# Streptomyces coelicolor SCO2599 Ribonuclease E

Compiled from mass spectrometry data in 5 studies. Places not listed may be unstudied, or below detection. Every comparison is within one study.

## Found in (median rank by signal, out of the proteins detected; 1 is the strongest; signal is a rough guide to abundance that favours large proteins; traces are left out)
cultured cells | #280 of 1900 (4 studies, 210 to 430)

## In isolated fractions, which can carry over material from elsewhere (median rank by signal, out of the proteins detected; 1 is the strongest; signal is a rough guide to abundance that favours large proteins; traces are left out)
cultured cells, 70S ribosome fraction | #92 of 390 (1 study)

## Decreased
wblC deletion vs wild type, both treated with tetracycline [70S ribosome fractions from Streptomyces coelicolor A3(2) wblC deletion mutant cells vs 70S ribosome fractions from wild-type Streptomyces coelicolor A3(2) cells]: 1.7-fold (n=4)